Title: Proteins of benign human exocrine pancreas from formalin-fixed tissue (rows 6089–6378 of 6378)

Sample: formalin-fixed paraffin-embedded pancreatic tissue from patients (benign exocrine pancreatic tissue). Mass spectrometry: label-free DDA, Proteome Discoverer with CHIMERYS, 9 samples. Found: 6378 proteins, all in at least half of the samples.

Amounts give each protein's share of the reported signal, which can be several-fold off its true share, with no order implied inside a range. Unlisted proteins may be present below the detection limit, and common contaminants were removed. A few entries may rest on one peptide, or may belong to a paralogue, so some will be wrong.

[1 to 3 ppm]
symbol,description
ABHD17C,Alpha/beta hydrolase domain-containing protein 17C
ABRACL,Costars family protein ABRACL
ACAD10,Acyl-CoA dehydrogenase family member 10
ACHE,Acetylcholinesterase
ACOT8,Acyl-coenzyme A thioesterase 8
AFAP1,Actin filament-associated protein 1
AKAP17A,A-kinase anchor protein 17A
ALDH3B1,Aldehyde dehydrogenase family 3 member B1
ANAPC1,Anaphase-promoting complex subunit 1
ATG12,Ubiquitin-like protein ATG12
ATG4B,Cysteine protease ATG4B
BIN2,Bridging integrator 2
BLOC1S4,Biogenesis of lysosome-related organelles complex 1 subunit 4
BRAF,Serine/threonine-protein kinase B-raf
C3orf38,Uncharacterized protein C3orf38
CAMK1,Calcium/calmodulin-dependent protein kinase type 1
CAPN7,Calpain-7
CARD16,Caspase recruitment domain-containing protein 16
CCDC126,Coiled-coil domain-containing protein 126
CCDC9B,Coiled-coil domain-containing protein 9B
CEACAM8,Cell adhesion molecule CEACAM8
CFAP36,Cilia- and flagella-associated protein 36
CHIT1,Chitotriosidase-1
COL16A1,Collagen alpha-1(XVI) chain
COQ8B,"Atypical kinase COQ8B, mitochondrial"
DCAF16,DDB1- and CUL4-associated factor 16
DCP1A,mRNA-decapping enzyme 1A
DCX,Neuronal migration protein doublecortin
DDX28,Probable ATP-dependent RNA helicase DDX28
DDX47,Probable ATP-dependent RNA helicase DDX47
DDX56,Probable ATP-dependent RNA helicase DDX56
DGKE,Diacylglycerol kinase epsilon
DHRS13,Dehydrogenase/reductase SDR family member 13
DHRSX,Polyprenol dehydrogenase
DOCK8,Dedicator of cytokinesis protein 8
DOLK,Dolichol kinase
DTD2,D-aminoacyl-tRNA deacylase 2
ECM2,Extracellular matrix protein 2
EI24,Etoposide-induced protein 2.4 homolog
ELAPOR2,Endosome/lysosome-associated apoptosis and autophagy regulator family member 2
F8A1,40-kDa huntingtin-associated protein
FAM3D,Protein FAM3D
FARP2,"FERM, ARHGEF and pleckstrin domain-containing protein 2"
FASTKD5,"FAST kinase domain-containing protein 5, mitochondrial"
FMNL3,Formin-like protein 3
GAL3ST1,Galactosylceramide sulfotransferase
GDAP2,Ganglioside-induced differentiation-associated protein 2
HABP4,Intracellular hyaluronan-binding protein 4
HSBP1,Heat shock factor-binding protein 1
HSD11B1,11-beta-hydroxysteroid dehydrogenase 1
HVCN1,Voltage-gated hydrogen channel 1
IDNK,Probable gluconokinase
IGHV3-49,Immunoglobulin heavy variable 3-49
IGLV1-51,Immunoglobulin lambda variable 1-51
INTS10,Integrator complex subunit 10
INTS6,Integrator complex subunit 6
INTS7,Integrator complex subunit 7
IQSEC1,IQ motif and SEC7 domain-containing protein 1
ITLN1,Intelectin-1
ITPRID2,Protein ITPRID2
KAT7,Histone acetyltransferase KAT7
KBTBD2,Kelch repeat and BTB domain-containing protein 2
KCNQ1,Potassium voltage-gated channel subfamily KQT member 1
LAMB4,Laminin subunit beta-4
LDB3,LIM domain-binding protein 3
LRRC8D,Volume-regulated anion channel subunit LRRC8D
MACO1,Macoilin
MALSU1,Mitochondrial assembly of ribosomal large subunit protein 1
MAU2,MAU2 chromatid cohesion factor homolog
MCM4,DNA replication licensing factor MCM4
MED15,Mediator of RNA polymerase II transcription subunit 15
MET,Hepatocyte growth factor receptor
METTL13,eEF1A lysine and N-terminal methyltransferase
Mgu,Uroporphyrinogen-III synthase
MOCS1,Molybdenum cofactor biosynthesis protein 1
MPV17,Mitochondrial inner membrane protein Mpv17
MPZL2,Myelin protein zero-like protein 2
MRPS14,Small ribosomal subunit protein uS14m
MTMR1,Phosphatidylinositol-3-phosphate phosphatase MTMR1
NAPB,Beta-soluble NSF attachment protein
NAV1,Neuron navigator 1
NOP9,Nucleolar protein 9
NOSIP,Nitric oxide synthase-interacting protein
NPTX1,Neuronal pentraxin-1
NRIP2,Nuclear receptor-interacting protein 2
NUDCD3,NudC domain-containing protein 3
NUPR1,Nuclear protein 1
P3H4,Endoplasmic reticulum protein SC65
PANX2,Pannexin-2
PAXBP1,PAX3- and PAX7-binding protein 1
PHAX,Phosphorylated adapter RNA export protein
PHF3,PHD finger protein 3
POLR3A,DNA-directed RNA polymerase III subunit RPC1
POLR3E,DNA-directed RNA polymerase III subunit RPC5
PPP1R3E,Protein phosphatase 1 regulatory subunit 3E
PPP1R3G,Protein phosphatase 1 regulatory subunit 3G
PRKAB2,5'-AMP-activated protein kinase subunit beta-2
PRKCI,Protein kinase C iota type
PRPF3,U4/U6 small nuclear ribonucleoprotein Prp3
PTDSS1,Phosphatidylserine synthase 1
PXK,PX domain-containing protein kinase-like protein
RAB3IL1,Guanine nucleotide exchange factor for Rab-3A
RALBP1,RalA-binding protein 1
RAP2C,Ras-related protein Rap-2c
RASIP1,Ras-interacting protein 1
RBM33,RNA-binding protein 33
RCL1,RNA 3'-terminal phosphate cyclase-like protein
RECK,Reversion-inducing cysteine-rich protein with Kazal motifs
RGL2,Ral guanine nucleotide dissociation stimulator-like 2
RIC8B,Chaperone Ric-8B
RINT1,RAD50-interacting protein 1
RIPOR1,Rho family-interacting cell polarization regulator 1
RNF185,E3 ubiquitin-protein ligase RNF185
RPP40,Ribonuclease P protein subunit p40
RXRB,Retinoic acid receptor RXR-beta
SAA4,Serum amyloid A-4 protein
SACS,Sacsin
SCG3,Secretogranin-3
SCGB1A1,Uteroglobin
SCRN3,Secernin-3
SERPINA7,Thyroxine-binding globulin
SIRPA,Tyrosine-protein phosphatase non-receptor type substrate 1
SLAIN2,SLAIN motif-containing protein 2
SLC18A2,Synaptic vesicular amine transporter
SLC20A2,Sodium-dependent phosphate transporter 2
SLC25A51,Mitochondrial nicotinamide adenine dinucleotide transporter SLC25A51
SLC30A6,Zinc transporter 6
SNAP25,Synaptosomal-associated protein 25
SNX24,Sorting nexin-24
SPNS1,Protein spinster homolog 1
SS18,Protein SSXT
STK25,Serine/threonine-protein kinase 25
SUFU,Suppressor of fused homolog
SUMO1,Small ubiquitin-related modifier 1
TAPT1,Transmembrane anterior posterior transformation protein 1 homolog
TBL3,Transducin beta-like protein 3
TCAF1,TRPM8 channel-associated factor 1
TCAF2,TRPM8 channel-associated factor 2
TCP11L1,T-complex protein 11-like protein 1
TEFM,"Transcription elongation factor, mitochondrial"
TFB2M,"Dimethyladenosine transferase 2, mitochondrial"
TIMM17B,Mitochondrial import inner membrane translocase subunit Tim17-B
TMSB4X,Thymosin beta-4
TMTC3,Protein O-mannosyl-transferase TMTC3
TPH1,Tryptophan 5-hydroxylase 1
TPST1,Protein-tyrosine sulfotransferase 1
TTC27,Tetratricopeptide repeat protein 27
TUBB8,Tubulin beta-8 chain
TUSC2,Tumor suppressor candidate 2
UBR3,E3 ubiquitin-protein ligase UBR3
UCKL1,Uridine-cytidine kinase-like 1
UQCC1,Ubiquinol-cytochrome c reductase complex assembly factor 1
VEZF1,Vascular endothelial zinc finger 1
VIRMA,Protein virilizer homolog
WDR43,WD repeat-containing protein 43
WDR45B,WD repeat domain phosphoinositide-interacting protein 3
ZFYVE16,Zinc finger FYVE domain-containing protein 16
ZFYVE19,Abscission/NoCut checkpoint regulator

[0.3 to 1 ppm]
symbol,protein
ABI3,ABI gene family member 3
ADAMTSL2,ADAMTS-like protein 2
ADPRH,ADP-ribosylhydrolase ARH1
ADSS1,Adenylosuccinate synthetase isozyme 1
AFAP1L1,Actin filament-associated protein 1-like 1
AGTRAP,Type-1 angiotensin II receptor-associated protein
AIFM2,Ferroptosis suppressor protein 1
AKAP1,"A-kinase anchor protein 1, mitochondrial"
ANKH,Mineralization regulator ANKH
APAF1,Apoptotic protease-activating factor 1
ARGLU1,Arginine and glutamate-rich protein 1
CAMLG,Guided entry of tail-anchored proteins factor CAMLG
CASC3,Protein CASC3
CDC23,Cell division cycle protein 23 homolog
CEP290,Centrosomal protein of 290 kDa
CHST11,Carbohydrate sulfotransferase 11
CHST4,Carbohydrate sulfotransferase 4
CNOT11,CCR4-NOT transcription complex subunit 11
COMMD1,COMM domain-containing protein 1
CYP1B1,Cytochrome P450 1B1
DNAJC21,DnaJ homolog subfamily C member 21
DPH2,2-(3-amino-3-carboxypropyl)histidine synthase subunit 2
DVL2,Segment polarity protein dishevelled homolog DVL-2
ENTPD2,Ectonucleoside triphosphate diphosphohydrolase 2
EP400,E1A-binding protein p400
FADD,FAS-associated death domain protein
FCHSD1,F-BAR and double SH3 domains protein 1
FIG4,Polyphosphoinositide phosphatase
GAP43,Neuromodulin
GCNT1,"Beta-1,3-galactosyl-O-glycosyl-glycoprotein beta-1,6-N-acetylglucosaminyltransferase"
GID8,Glucose-induced degradation protein 8 homolog
GSKIP,GSK3B-interacting protein
HACE1,E3 ubiquitin-protein ligase HACE1
HAO1,2-Hydroxyacid oxidase 1
HBE1,Hemoglobin subunit epsilon
HEATR1,HEAT repeat-containing protein 1
HLA-DMB,"HLA class II histocompatibility antigen, DM beta chain"
IFRD1,Interferon-related developmental regulator 1
INPP5A,Inositol polyphosphate-5-phosphatase A
INTS14,Integrator complex subunit 14
INTS4,Integrator complex subunit 4
IWS1,Protein IWS1 homolog
LEG1,Protein LEG1 homolog
MEPCE,7SK snRNA methylphosphate capping enzyme
METRNL,Meteorin-like protein
MOB4,MOB-like protein phocein
MPHOSPH8,M-phase phosphoprotein 8
MRPL30,Large ribosomal subunit protein uL30m
MRPL32,Large ribosomal subunit protein bL32m
MRPS33,Small ribosomal subunit protein mS33
MYL6B,Myosin light chain 6B
MYO19,Unconventional myosin-XIX
NAA30,N-alpha-acetyltransferase 30
NCOR2,Nuclear receptor corepressor 2
NEBL,Nebulette
NOP10,H/ACA ribonucleoprotein complex subunit 3
ORC2,Origin recognition complex subunit 2
ORMDL2,ORM1-like protein 2
PANK2,"Pantothenate kinase 2, mitochondrial"
PATL1,Protein PAT1 homolog 1
PDSS2,All trans-polyprenyl-diphosphate synthase PDSS2
POLR2I,DNA-directed RNA polymerase II subunit RPB9
PREX1,"Phosphatidylinositol 3,4,5-trisphosphate-dependent Rac exchanger 1 protein"
PRSS8,Prostasin
PTPRS,Receptor-type tyrosine-protein phosphatase S
PYURF,"Protein preY, mitochondrial"
RBFOX2,RNA binding protein fox-1 homolog 2
RBM28,RNA-binding protein 28
RCSD1,CapZ-interacting protein
REPIN1,DNA-binding protein REPIN1
RPAP1,RNA polymerase II-associated protein 1
SCD5,Stearoyl-CoA desaturase 5
SELENON,Selenoprotein N
SEMA3D,Semaphorin-3D
SH3YL1,SH3 domain-containing YSC84-like protein 1
SLC12A4,Solute carrier family 12 member 4
SLC26A2,Sulfate transporter
SLC35D1,Nucleotide sugar transporter SLC35D1
SLC38A10,Solute carrier family 38 member 10
SMOC1,SPARC-related modular calcium-binding protein 1
SPEN,Msx2-interacting protein
SRCIN1,SRC kinase signaling inhibitor 1
SST,Somatostatin
ST6GAL1,"Beta-galactoside alpha-2,6-sialyltransferase 1"
SURF1,Surfeit locus protein 1
TANK,TRAF family member-associated NF-kappa-B activator
TAOK1,Serine/threonine-protein kinase TAO1
TAOK2,Serine/threonine-protein kinase TAO2
TBC1D4,TBC1 domain family member 4
TIAM2,Rho guanine nucleotide exchange factor TIAM2
TMEM179B,Transmembrane protein 179B
TMEM30A,Cell cycle control protein 50A
TOMM5,Mitochondrial import receptor subunit TOM5 homolog
TOP3B,DNA topoisomerase 3-beta-1
TPBG,Trophoblast glycoprotein
TRIM27,Zinc finger protein RFP
TRIM4,E3 ubiquitin-protein ligase TRIM4
TTC5,Tetratricopeptide repeat protein 5
TUBGCP4,Gamma-tubulin complex component 4
UBAC2,Ubiquitin-associated domain-containing protein 2
UNK,RING finger protein unkempt homolog
UPF3B,Regulator of nonsense transcripts 3B
URB1,Nucleolar pre-ribosomal-associated protein 1
VEGFC,Vascular endothelial growth factor C
WDR6,tRNA (34-2'-O)-methyltransferase regulator WDR6
ZC3H13,Zinc finger CCCH domain-containing protein 13
ZFYVE1,Zinc finger FYVE domain-containing protein 1
ZNF428,Zinc finger protein 428

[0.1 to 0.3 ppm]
gene,name
CRYGD,Gamma-crystallin D
EHBP1,EH domain-binding protein 1
FNDC1,Fibronectin type III domain-containing protein 1
IGSF8,Immunoglobulin superfamily member 8
INHA,Inhibin alpha chain
MCOLN1,Mucolipin-1
PHOX2B,Paired mesoderm homeobox protein 2B
RNF214,RING finger protein 214
SFXN5,Sideroflexin-5
SMARCA4,SWI/SNF-related matrix-associated actin-dependent regulator of chromatin subfamily A member 4
SPATA2L,Spermatogenesis-associated protein 2-like protein
TACC2,Transforming acidic coiled-coil-containing protein 2
TEAD3,Transcriptional enhancer factor TEF-5
WNT4,Protein Wnt-4

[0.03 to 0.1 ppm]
gene,protein
ASF1A,Histone chaperone ASF1A
FBXW11,F-box/WD repeat-containing protein 11
OGFOD3,2-oxoglutarate and iron-dependent oxygenase domain-containing protein 3
RICTOR,Rapamycin-insensitive companion of mTOR

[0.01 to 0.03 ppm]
gene,protein_name
EIF4ENIF1,Eukaryotic translation initiation factor 4E transporter
KDELR1,ER lumen protein-retaining receptor 1
PHLDB2,Pleckstrin homology-like domain family B member 2

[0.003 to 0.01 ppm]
gene_name,description
ARID2,AT-rich interactive domain-containing protein 2
GTF2F2,General transcription factor IIF subunit 2
SEPTIN3,Neuronal-specific septin-3